## hint-3 HIstidiNe Triad nucleotide-binding protein in Caenorhabditis elegans

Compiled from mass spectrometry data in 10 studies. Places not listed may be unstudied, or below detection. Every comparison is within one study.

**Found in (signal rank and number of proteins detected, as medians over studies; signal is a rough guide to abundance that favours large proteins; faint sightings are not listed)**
• whole animal — rank 1600 of 4300 (1 study)
• whole body — rank 2300 of 5200 (2 studies, 1600 to 3000)
• dauer larva — rank 1900 of 3100 (1 study)
• young adult — rank 2500 of 4900 (1 study)
• whole organism — rank 2900 of 4800 (2 studies, 2700 to 3100)

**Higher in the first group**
• adult day 5 vs adult day 1 [single whole adult Caenorhabditis elegans worms]: 3.2-fold (n=11)
• UV-B (60 mJ/cm2, 6 h) vs mock treatment [whole L1 larvae of Caenorhabditis elegans (wild type N2)]: 1.6-fold (n=5)
• UV-B (60 mJ/cm2, 6 h) vs mock treatment [whole L1 larvae of Caenorhabditis elegans lin-52(n771) mutants]: 1.6-fold (n=5)
• day 5 vs day 1 of adulthood, wild type [whole adult C. elegans worms]: 2.1-fold (n=4)
• day 15 vs day 1 of adulthood, wild type [whole adult C. elegans worms]: 2.6-fold (n=4)

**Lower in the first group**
• L3 larvae (exiting dauer) vs dauer larvae [whole daf-2(e1370) mutant Caenorhabditis elegans larvae]: quantified only in dauer (n=3)